== Tek (receptor protein-tyrosine kinase), Rattus norvegicus ==

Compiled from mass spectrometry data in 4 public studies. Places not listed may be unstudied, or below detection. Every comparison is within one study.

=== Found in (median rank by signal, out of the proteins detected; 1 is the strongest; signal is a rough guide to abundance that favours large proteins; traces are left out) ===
- glomerulus | #2500 of 6200 (1 study)
- lung | #2900 of 7600 (2 studies, 2500 to 3400)
- kidney tubules | #3700 of 5900 (1 study)
- heart | #4400 of 6700 (1 study)

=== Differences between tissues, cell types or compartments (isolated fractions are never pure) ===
- tubules vs glomeruli, after ex vivo perifusion — Rattus norvegicus — 2.6-fold lower (n=3)